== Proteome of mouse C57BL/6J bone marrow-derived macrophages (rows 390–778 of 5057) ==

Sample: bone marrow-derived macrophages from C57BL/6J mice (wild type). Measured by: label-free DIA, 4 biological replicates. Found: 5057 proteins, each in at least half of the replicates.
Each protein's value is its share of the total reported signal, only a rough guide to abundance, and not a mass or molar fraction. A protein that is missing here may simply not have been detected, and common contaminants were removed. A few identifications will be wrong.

Txnrd1, Thioredoxin reductase 1, cytoplasmic — 0.029%
Dld, Dihydrolipoyl dehydrogenase, mitochondrial — 0.029%
Prkcsh, Glucosidase 2 subunit beta — 0.029%
Abhd12, Lysophosphatidylserine lipase ABHD12 — 0.029%
Grb2, Growth factor receptor-bound protein 2 — 0.029%
Dctn2, Dynactin subunit 2 — 0.029%
Gemin5, Gem-associated protein 5 — 0.029%
Sirpa, Tyrosine-protein phosphatase non-receptor type substrate 1 — 0.029%
B2m, Beta-2-microglobulin — 0.028%
C1qc, Complement C1q subcomponent subunit C — 0.028%
Spcs2, Signal peptidase complex subunit 2 — 0.028%
Entpd1, Ectonucleoside triphosphate diphosphohydrolase 1 — 0.028%
Vps26a, Vacuolar protein sorting-associated protein 26A — 0.028%
Apoe, Apolipoprotein E — 0.028%
Cct4, T-complex protein 1 subunit delta — 0.028%
Rpl36a, Large ribosomal subunit protein eL42 — 0.028%
Actn4, Alpha-actinin-4 — 0.028%
Scp2, Sterol carrier protein 2 — 0.028%
Fkbp2, Peptidyl-prolyl cis-trans isomerase FKBP2 — 0.028%
Rps15a, Small ribosomal subunit protein uS8 — 0.028%
Psma4, Proteasome subunit alpha type-4 — 0.028%
Atp5po, ATP synthase peripheral stalk subunit OSCP, mitochondrial — 0.028%
Nherf1, Na(+)/H(+) exchange regulatory cofactor NHE-RF1 — 0.028%
Myh11/Myh9, Myosin-11 — 0.028%
Eif4b, Eukaryotic translation initiation factor 4B — 0.027%
Rhog, Rho-related GTP-binding protein RhoG — 0.027%
Lrp1, Prolow-density lipoprotein receptor-related protein 1 — 0.027%
Rps20, Small ribosomal subunit protein uS10 — 0.027%
Fcer1g, High affinity immunoglobulin epsilon receptor subunit gamma — 0.027%
Pgls, 6-phosphogluconolactonase — 0.027%
Atp5f1e, ATP synthase F(1) complex subunit epsilon, mitochondrial — 0.027%
Txn, Thioredoxin — 0.027%
Rack1, Small ribosomal subunit protein RACK1 — 0.027%
Ptms, Parathymosin — 0.027%
Vamp8, Vesicle-associated membrane protein 8 — 0.027%
Elavl1, ELAV-like protein 1 — 0.027%
Etfb, Electron transfer flavoprotein subunit beta — 0.027%
Ndufa4, Cytochrome c oxidase subunit NDUFA4 — 0.027%
Srsf7, Serine/arginine-rich splicing factor 7 — 0.026%
Wasf2, Actin-binding protein WASF2 — 0.026%
Lrpap1, Alpha-2-macroglobulin receptor-associated protein — 0.026%
Ranbp1, Ran-specific GTPase-activating protein — 0.026%
Erp44, Endoplasmic reticulum resident protein 44 — 0.026%
Stx7, Syntaxin-7 — 0.026%
Anp32b, Acidic leucine-rich nuclear phosphoprotein 32 family member B — 0.026%
Blvra, Biliverdin reductase A — 0.026%
Khsrp, Far upstream element-binding protein 2 — 0.026%
Cct8, T-complex protein 1 subunit theta — 0.026%
Idh1, Isocitrate dehydrogenase [NADP] cytoplasmic — 0.026%
Bcap31, B-cell receptor-associated protein 31 — 0.026%
Myo1f, Unconventional myosin-If — 0.026%
Akr1b1, Aldo-keto reductase family 1 member B1 — 0.026%
Marcks, Myristoylated alanine-rich C-kinase substrate — 0.025%
Kctd12, BTB/POZ domain-containing protein KCTD12 — 0.025%
Ahsa1, Activator of 90 kDa heat shock protein ATPase homolog 1 — 0.025%
Npc1, NPC intracellular cholesterol transporter 1 — 0.025%
Ptpn6, Tyrosine-protein phosphatase non-receptor type 6 — 0.025%
Trim28, Transcription intermediary factor 1-beta — 0.025%
Hmgcl, Hydroxymethylglutaryl-CoA lyase, mitochondrial — 0.025%
Rps24, Small ribosomal subunit protein eS24 — 0.025%
Snx5, Sorting nexin-5 — 0.025%
Naxe, NAD(P)H-hydrate epimerase — 0.025%
Snx12, Sorting nexin-12 — 0.024%
Mrc1, Macrophage mannose receptor 1 — 0.024%
Atp5pb, ATP synthase peripheral stalk subunit b, mitochondrial — 0.024%
Osbpl8, Oxysterol-binding protein-related protein 8 — 0.024%
Rab5b, Ras-related protein Rab-5B — 0.024%
Raly, RNA-binding protein Raly — 0.024%
Ptprc, Receptor-type tyrosine-protein phosphatase C — 0.024%
C1qb, Complement C1q subcomponent subunit B — 0.024%
C3, Complement C3 — 0.024%
Man2b1, Lysosomal alpha-mannosidase — 0.024%
Psmb1, Proteasome subunit beta type-1 — 0.024%
Atp5f1c, ATP synthase F(1) complex subunit gamma, mitochondrial — 0.023%
Clic4, Chloride intracellular channel protein 4 — 0.023%
Cct2, T-complex protein 1 subunit beta — 0.023%
Tor1aip1, Torsin-1A-interacting protein 1 — 0.023%
Phb2, Prohibitin-2 — 0.023%
M6pr, Cation-dependent mannose-6-phosphate receptor — 0.023%
Hsd17b12, Very-long-chain 3-oxoacyl-CoA reductase — 0.023%
Cct5, T-complex protein 1 subunit epsilon — 0.023%
Gnai2, Guanine nucleotide-binding protein G(i) subunit alpha-2 — 0.023%
Plin3, Perilipin-3 — 0.023%
Sod2, Superoxide dismutase [Mn], mitochondrial — 0.023%
Atp6v1c1, V-type proton ATPase subunit C 1 — 0.023%
Calu, Calumenin — 0.023%
Acat1, Acetyl-CoA acetyltransferase, mitochondrial — 0.023%
Txndc17, Thioredoxin domain-containing protein 17 — 0.022%
Pdcd6ip, Programmed cell death 6-interacting protein — 0.022%
Akr1e2, 1,5-anhydro-D-fructose reductase — 0.022%
Anxa6, Annexin A6 — 0.022%
Ehd1, EH domain-containing protein 1 — 0.022%
Cct6a, T-complex protein 1 subunit zeta — 0.022%
Acaa1a, 3-ketoacyl-CoA thiolase A, peroxisomal — 0.022%
Ncf1, Neutrophil cytosol factor 1 — 0.022%
Sri, Sorcin — 0.022%
Uba1, Ubiquitin-like modifier-activating enzyme 1 — 0.022%
Psma7, Proteasome subunit alpha type-7 — 0.022%
Hprt1, Hypoxanthine-guanine phosphoribosyltransferase — 0.022%
Eif1a/Eif1ax, Eukaryotic translation initiation factor 1A — 0.022%
Reep5, Receptor expression-enhancing protein 5 — 0.022%
Septin7, Septin-7 — 0.022%
Nucb1, Nucleobindin-1 — 0.022%
Tmem106a, Transmembrane protein 106A — 0.022%
Syncrip, Heterogeneous nuclear ribonucleoprotein Q — 0.022%
Arpc2, Actin-related protein 2/3 complex subunit 2 — 0.022%
H1-3, Histone H1.3 — 0.022%
Pdia4, Protein disulfide-isomerase A4 — 0.022%
Cct3, T-complex protein 1 subunit gamma — 0.021%
Rab6a, Ras-related protein Rab-6A — 0.021%
Ptbp3, Polypyrimidine tract-binding protein 3 — 0.021%
Hadhb, Trifunctional enzyme subunit beta, mitochondrial — 0.021%
Phb1, Prohibitin 1 — 0.021%
Ogdh, 2-oxoglutarate dehydrogenase complex component E1 — 0.021%
Dlst, Dihydrolipoyllysine-residue succinyltransferase component of 2-oxoglutarate dehydrogenase complex, mitochondrial — 0.021%
Mapk1, Mitogen-activated protein kinase 1 — 0.021%
Etfa, Electron transfer flavoprotein subunit alpha, mitochondrial — 0.021%
Immt, MICOS complex subunit Mic60 — 0.021%
Tardbp, TAR DNA-binding protein 43 — 0.021%
Eif2s1, Eukaryotic translation initiation factor 2 subunit 1 — 0.021%
Hpse, Heparanase — 0.021%
Nceh1, Neutral cholesterol ester hydrolase 1 — 0.021%
Vapa, Vesicle-associated membrane protein-associated protein A — 0.021%
Ctsc, Dipeptidyl peptidase 1 — 0.02%
Capn2, Calpain-2 catalytic subunit — 0.02%
Fus, RNA-binding protein FUS — 0.02%
Syngr1, Synaptogyrin-1 — 0.02%
Acadl, Long-chain specific acyl-CoA dehydrogenase, mitochondrial — 0.02%
Ugt1a9/Ugt1a1/Ugt1a6/…, UDP-glucuronosyltransferase 1A9 — 0.02%
Mbnl2/Mbnl1, Muscleblind-like protein 2 — 0.02%
Ddx3y/Ddx3x, ATP-dependent RNA helicase DDX3Y — 0.02%
Mvp, Major vault protein — 0.02%
Vps35, Vacuolar protein sorting-associated protein 35 — 0.02%
Pld4, 5'-3' exonuclease PLD4 — 0.02%
Ddx5, Probable ATP-dependent RNA helicase DDX5 — 0.02%
Tbca, Tubulin-specific chaperone A — 0.02%
Wipf1, WAS/WASL-interacting protein family member 1 — 0.02%
Rab1a, Ras-related protein Rab-1A — 0.02%
Coro1b, Coronin-1B — 0.02%
Anxa7, Annexin A7 — 0.02%
Psmb4, Proteasome subunit beta type-4 — 0.02%
Rplp0, Large ribosomal subunit protein uL10 — 0.019%
Ube2m, NEDD8-conjugating enzyme Ubc12 — 0.019%
Aprt, Adenine phosphoribosyltransferase — 0.019%
Sfxn3, Sideroflexin-3 — 0.019%
Nampt, Nicotinamide phosphoribosyltransferase — 0.019%
Ddx39a/Ddx39b, ATP-dependent RNA helicase DDX39A — 0.019%
Capza1, F-actin-capping protein subunit alpha-1 — 0.019%
Rgs10, Regulator of G-protein signaling 10 — 0.019%
Sh3gl1, Endophilin-A2 — 0.019%
Pip4k2a, Phosphatidylinositol 5-phosphate 4-kinase type-2 alpha — 0.019%
Hmga1, High mobility group protein HMG-I/HMG-Y — 0.019%
Mpo, Myeloperoxidase — 0.019%
Tlr13, Toll-like receptor 13 — 0.019%
Usp5, Ubiquitin carboxyl-terminal hydrolase 5 — 0.019%
Hspa4, Heat shock 70 kDa protein 4 — 0.019%
Mtpn, Myotrophin — 0.019%
Nsfl1c, NSFL1 cofactor p47 — 0.019%
Nono, Non-POU domain-containing octamer-binding protein — 0.019%
Csf1r, Macrophage colony-stimulating factor 1 receptor — 0.018%
Eif3a, Eukaryotic translation initiation factor 3 subunit A — 0.018%
Ap2b1, AP-2 complex subunit beta — 0.018%
Atp6v1h, V-type proton ATPase subunit H — 0.018%
Psma5, Proteasome subunit alpha type-5 — 0.018%
Ugt1a7, UDP-glucuronosyltransferase 1A7 — 0.018%
Psmb2, Proteasome subunit beta type-2 — 0.018%
Atp6v0a1, V-type proton ATPase 116 kDa subunit a 1 — 0.018%
Mtdh, Protein LYRIC — 0.018%
Hsd17b4, Peroxisomal multifunctional enzyme type 2 — 0.018%
Psme2, Proteasome activator complex subunit 2 — 0.018%
Nudc, Nuclear migration protein nudC — 0.018%
Psma6, Proteasome subunit alpha type-6 — 0.018%
Ewsr1, RNA-binding protein EWS — 0.018%
Hm13, Signal peptide peptidase — 0.018%
H2ac21, Histone H2A type 2-B — 0.018%
Tufm, Elongation factor Tu, mitochondrial — 0.018%
Cct7, T-complex protein 1 subunit eta — 0.018%
Uqcrc1, Cytochrome b-c1 complex subunit 1, mitochondrial — 0.018%
Idh2, Isocitrate dehydrogenase [NADP], mitochondrial — 0.018%
Eif2s2, Eukaryotic translation initiation factor 2 subunit 2 — 0.018%
Qdpr, Dihydropteridine reductase — 0.018%
Prkaca/Prkacb, cAMP-dependent protein kinase catalytic subunit alpha — 0.018%
Tcp1, T-complex protein 1 subunit alpha — 0.018%
Eloc, Elongin-C — 0.017%
Ezr, Ezrin — 0.017%
Ddx3x, ATP-dependent RNA helicase DDX3X — 0.017%
Pitpna, Phosphatidylinositol transfer protein alpha isoform — 0.017%
Gatd3, Glutamine amidotransferase-like class 1 domain-containing protein 3, mitochondrial — 0.017%
Snrpd2, Small nuclear ribonucleoprotein Sm D2 — 0.017%
Akr1b7/Akr1b8, Aldo-keto reductase family 1 member B7 — 0.017%
Ppt1, Palmitoyl-protein thioesterase 1 — 0.017%
Slc25a11, Mitochondrial 2-oxoglutarate/malate carrier protein — 0.017%
Snrpd3, Small nuclear ribonucleoprotein Sm D3 — 0.017%
Gmfg, Glia maturation factor gamma — 0.017%
Tpd52, Tumor protein D52 — 0.017%
Stap1, Signal-transducing adaptor protein 1 — 0.017%
Gpx1, Glutathione peroxidase 1 — 0.017%
Ube2i, SUMO-conjugating enzyme UBC9 — 0.017%
Eif3e, Eukaryotic translation initiation factor 3 subunit E — 0.017%
Hdgf, Hepatoma-derived growth factor — 0.017%
Abi1, Abl interactor 1 — 0.016%
Uqcrq, Cytochrome b-c1 complex subunit 8 — 0.016%
Dbnl, Drebrin-like protein — 0.016%
Ak2, Adenylate kinase 2, mitochondrial — 0.016%
Fermt3, Fermitin family homolog 3 — 0.016%
F13a1, Coagulation factor XIII A chain — 0.016%
Dpp7, Dipeptidyl peptidase 2 — 0.016%
Arhgdib, Rho GDP-dissociation inhibitor 2 — 0.016%
Eppk1/Plec, Epiplakin — 0.016%
Amdhd2, N-acetylglucosamine-6-phosphate deacetylase — 0.016%
Cdv3, Protein CDV3 — 0.016%
Cyrib, CYFIP-related Rac1 interactor B — 0.016%
Ptgr1, Prostaglandin reductase 1 — 0.016%
Atic, Bifunctional purine biosynthesis protein ATIC — 0.016%
Cyb5r3, NADH-cytochrome b5 reductase 3 — 0.016%
Pnp, Purine nucleoside phosphorylase — 0.016%
Cyfip2/Cyfip1, Cytoplasmic FMR1-interacting protein 2 — 0.016%
Sdcbp, Syntenin-1 — 0.016%
Niban2, Protein Niban 2 — 0.016%
Gba1, Lysosomal acid glucosylceramidase — 0.016%
Eea1, Early endosome antigen 1 — 0.016%
Map4, Microtubule-associated protein 4 — 0.016%
Atp5pf, ATP synthase peripheral stalk subunit F6, mitochondrial — 0.016%
Cd63, CD63 antigen — 0.016%
Eif6, Eukaryotic translation initiation factor 6 — 0.015%
Nars1, Asparagine--tRNA ligase, cytoplasmic — 0.015%
Eif4g1, Eukaryotic translation initiation factor 4 gamma 1 — 0.015%
Glmp, Glycosylated lysosomal membrane protein — 0.015%
Rsu1, Ras suppressor protein 1 — 0.015%
Eif4h, Eukaryotic translation initiation factor 4H — 0.015%
Slc25a24, Mitochondrial adenyl nucleotide antiporter SLC25A24 — 0.015%
Grpel1, GrpE protein homolog 1, mitochondrial — 0.015%
Sarnp, SAP domain-containing ribonucleoprotein — 0.015%
Sfxn1, Sideroflexin-1 — 0.015%
Nucks1, Nuclear ubiquitous casein and cyclin-dependent kinase substrate 1 — 0.015%
Nedd8, Ubiquitin-like protein NEDD8 — 0.015%
Cybb, NADPH oxidase 2 — 0.015%
Rbm14, RNA-binding protein 14 — 0.015%
Vps29, Vacuolar protein sorting-associated protein 29 — 0.015%
Cd14, Monocyte differentiation antigen CD14 — 0.015%
Prpf19, Pre-mRNA-processing factor 19 — 0.015%
Cnpy2, Protein canopy homolog 2 — 0.015%
Acadm, Medium-chain specific acyl-CoA dehydrogenase, mitochondrial — 0.015%
Sf1, Splicing factor 1 — 0.015%
Nptn, Neuroplastin — 0.015%
Atp1a1, Sodium/potassium-transporting ATPase subunit alpha-1 — 0.015%
Lipa, Lysosomal acid lipase/cholesteryl ester hydrolase — 0.015%
Lamtor1, Ragulator complex protein LAMTOR1 — 0.015%
Glrx3, Glutaredoxin-3 — 0.015%
Ube2v1/Ube2v2, Ubiquitin-conjugating enzyme E2 variant 1 — 0.015%
Atp6v1f, V-type proton ATPase subunit F — 0.015%
Gsr, Glutathione reductase, mitochondrial — 0.015%
Nmt1, Glycylpeptide N-tetradecanoyltransferase 1 — 0.015%
Rap2b/Rap2a/Rap2c, Ras-related protein Rap-2b — 0.015%
Naca, Nascent polypeptide-associated complex subunit alpha, muscle-specific form — 0.015%
Msr1, Macrophage scavenger receptor types I and II — 0.015%
Dlat, Dihydrolipoyllysine-residue acetyltransferase component of pyruvate dehydrogenase complex, mitochondrial — 0.015%
Gnpda1, Glucosamine-6-phosphate deaminase 1 — 0.014%
Tmed5, Transmembrane emp24 domain-containing protein 5 — 0.014%
Eif3g, Eukaryotic translation initiation factor 3 subunit G — 0.014%
Caprin1, Caprin-1 — 0.014%
Tmed10, Transmembrane emp24 domain-containing protein 10 — 0.014%
Apbb1ip, Amyloid beta A4 precursor protein-binding family B member 1-interacting protein — 0.014%
Epb41l2, Band 4.1-like protein 2 — 0.014%
Srsf6, Serine/arginine-rich splicing factor 6 — 0.014%
Sec11a, Signal peptidase complex catalytic subunit SEC11A — 0.014%
Mapk3, Mitogen-activated protein kinase 3 — 0.014%
Oat, Ornithine aminotransferase, mitochondrial — 0.014%
Hdlbp, Vigilin — 0.014%
Vapb, Vesicle-associated membrane protein-associated protein B — 0.014%
Actn1, Alpha-actinin-1 — 0.014%
Spcs3, Signal peptidase complex subunit 3 — 0.014%
Ptges3, Prostaglandin E synthase 3 — 0.014%
Was, Actin nucleation-promoting factor WAS — 0.014%
Dync1h1, Cytoplasmic dynein 1 heavy chain 1 — 0.014%
Hadha, Trifunctional enzyme subunit alpha, mitochondrial — 0.014%
Khdrbs1, KH domain-containing, RNA-binding, signal transduction-associated protein 1 — 0.014%
Cd84, SLAM family member 5 — 0.014%
Lgmn, Legumain — 0.014%
Nap1l1, Nucleosome assembly protein 1-like 1 — 0.014%
Snx1, Sorting nexin-1 — 0.014%
Gyg1, Glycogenin-1 — 0.014%
Psmc2, 26S proteasome regulatory subunit 7 — 0.014%
Psmd8, 26S proteasome non-ATPase regulatory subunit 8 — 0.014%
Asph, Aspartyl/asparaginyl beta-hydroxylase — 0.014%
Rab21, Ras-related protein Rab-21 — 0.014%
Spr, Sepiapterin reductase — 0.014%
Fis1, Mitochondrial fission 1 protein — 0.014%
Sdha, Succinate dehydrogenase [ubiquinone] flavoprotein subunit, mitochondrial — 0.014%
Psmb6, Proteasome subunit beta type-6 — 0.014%
Ufm1, Ubiquitin-fold modifier 1 — 0.014%
Tubb2a/Tubb2b, Tubulin beta-2A chain — 0.014%
Eif3h, Eukaryotic translation initiation factor 3 subunit H — 0.014%
Atp4a/Atp1a3/Atp1a1, Potassium-transporting ATPase alpha chain 1 — 0.014%
Got1, Aspartate aminotransferase, cytoplasmic — 0.014%
Hadh, Hydroxyacyl-coenzyme A dehydrogenase, mitochondrial — 0.013%
Asah1, Acid ceramidase — 0.013%
Copa, Coatomer subunit alpha — 0.013%
Hsd17b10, 3-hydroxyacyl-CoA dehydrogenase type-2 — 0.013%
G3bp1, Ras GTPase-activating protein-binding protein 1 — 0.013%
Rad23b, UV excision repair protein RAD23 homolog B — 0.013%
Vdac1, Non-selective voltage-gated ion channel VDAC1 — 0.013%
Dhrs1, Dehydrogenase/reductase SDR family member 1 — 0.013%
Eif2s3x/Eif2s3y, Eukaryotic translation initiation factor 2 subunit 3, X-linked — 0.013%
Prdx3, Thioredoxin-dependent peroxide reductase, mitochondrial — 0.013%
Tgm2, Protein-glutamine gamma-glutamyltransferase 2 — 0.013%
Chmp1b1/Chmp1b2, Charged multivesicular body protein 1B1 — 0.013%
Rpn2, Dolichyl-diphosphooligosaccharide--protein glycosyltransferase subunit 2 — 0.013%
Pdhb, Pyruvate dehydrogenase E1 component subunit beta, mitochondrial — 0.013%
Idh3a, Isocitrate dehydrogenase [NAD] subunit alpha, mitochondrial — 0.013%
Ap2m1, AP-2 complex subunit mu — 0.013%
Slc25a1, Tricarboxylate transport protein, mitochondrial — 0.013%
Btf3, Transcription factor BTF3 — 0.013%
Tapbp, Tapasin — 0.013%
Tbcb, Tubulin-folding cofactor B — 0.013%
Aacs, Acetoacetyl-CoA synthetase — 0.013%
Sdhb, Succinate dehydrogenase [ubiquinone] iron-sulfur subunit, mitochondrial — 0.013%
Vdac3, Non-selective voltage-gated ion channel VDAC3 — 0.013%
Dnajb11, DnaJ homolog subfamily B member 11 — 0.013%
Pck2, Phosphoenolpyruvate carboxykinase [GTP], mitochondrial — 0.013%
U2af1, Splicing factor U2AF 35 kDa subunit — 0.013%
Psmc3, 26S proteasome regulatory subunit 6A — 0.013%
Anxa11, Annexin A11 — 0.013%
Pon3, Serum paraoxonase/lactonase 3 — 0.013%
Uqcrc2, Cytochrome b-c1 complex subunit 2, mitochondrial — 0.013%
Scpep1, Retinoid-inducible serine carboxypeptidase — 0.013%
Api5, Apoptosis inhibitor 5 — 0.013%
Kpnb1, Importin subunit beta-1 — 0.013%
Sars1, Serine--tRNA ligase, cytoplasmic — 0.013%
Dync1li1, Cytoplasmic dynein 1 light intermediate chain 1 — 0.013%
Stt3a, Dolichyl-diphosphooligosaccharide--protein glycosyltransferase subunit STT3A — 0.013%
Lrrc25, Leucine-rich repeat-containing protein 25 — 0.013%
Itgb1, Integrin beta-1 — 0.012%
Psmc1, 26S proteasome regulatory subunit 4 — 0.012%
Fmnl1, Formin-like protein 1 — 0.012%
Snap23, Synaptosomal-associated protein 23 — 0.012%
Plpbp, Pyridoxal phosphate homeostasis protein — 0.012%
Vamp3/Vamp2, Vesicle-associated membrane protein 3 — 0.012%
Sh3glb1, Endophilin-B1 — 0.012%
Hk1, Hexokinase-1 — 0.012%
Cers2, Ceramide synthase 2 — 0.012%
Ap3s1, AP-3 complex subunit sigma-1 — 0.012%
Snrpb, Small nuclear ribonucleoprotein-associated protein B — 0.012%
Lpxn, Leupaxin — 0.012%
Hnrnpa0, Heterogeneous nuclear ribonucleoprotein A0 — 0.012%
Adh5, Alcohol dehydrogenase class-3 — 0.012%
Atp2b1, Plasma membrane calcium-transporting ATPase 1 — 0.012%
Rbm39, RNA-binding protein 39 — 0.012%
Pcbp2, Poly(rC)-binding protein 2 — 0.012%
Fubp1, Far upstream element-binding protein 1 — 0.012%
Eif4e, Eukaryotic translation initiation factor 4E — 0.012%
Rdx, Radixin — 0.012%
Rtn3, Reticulon-3 — 0.012%
Nsf, Vesicle-fusing ATPase — 0.012%
Fcgr2, Low affinity immunoglobulin gamma Fc region receptor II — 0.012%
Coro7, Coronin-7 — 0.012%
Matr3, Matrin-3 — 0.012%
Dek, Protein DEK — 0.012%
Slc37a2, Glucose-6-phosphate exchanger SLC37A2 — 0.012%
Scamp3, Secretory carrier-associated membrane protein 3 — 0.012%
Evi2b, Protein EVI2B — 0.012%
Eif3c, Eukaryotic translation initiation factor 3 subunit C — 0.012%
Edf1, Endothelial differentiation-related factor 1 — 0.012%
Dynll1, Dynein light chain 1, cytoplasmic — 0.012%
Nutf2, Nuclear transport factor 2 — 0.012%
Myo1c, Unconventional myosin-Ic — 0.012%
Tmod3, Tropomodulin-3 — 0.012%
Ugp2, UTP--glucose-1-phosphate uridylyltransferase — 0.012%
P2rx4, P2X purinoceptor 4 — 0.012%
Jpt1, Jupiter microtubule associated homolog 1 — 0.012%
Cyba, Cytochrome b-245 light chain — 0.012%
Prdx4, Peroxiredoxin-4 — 0.012%
Rab10, Ras-related protein Rab-10 — 0.012%
Ndufb8, NADH dehydrogenase [ubiquinone] 1 beta subcomplex subunit 8, mitochondrial — 0.012%
Syk, Tyrosine-protein kinase SYK — 0.012%
Chmp1a, Charged multivesicular body protein 1a — 0.012%
Get3, ATPase GET3 — 0.011%
Dhx9, ATP-dependent RNA helicase A — 0.011%
Vps4b, Vacuolar protein sorting-associated protein 4B — 0.011%
Eif4g2, Eukaryotic translation initiation factor 4 gamma 2 — 0.011%
Srsf5, Serine/arginine-rich splicing factor 5 — 0.011%
Tmem43, Transmembrane protein 43 — 0.011%
Isyna1, Inositol-3-phosphate synthase 1 — 0.011%
Txnl1, Thioredoxin-like protein 1 — 0.011%
Atg7, Ubiquitin-like modifier-activating enzyme ATG7 — 0.011%
Fh, Fumarate hydratase, mitochondrial — 0.011%
Echs1, Enoyl-CoA hydratase, mitochondrial — 0.011%
Pak2, Serine/threonine-protein kinase PAK 2 — 0.011%
Rpl37a, Large ribosomal subunit protein eL43 — 0.011%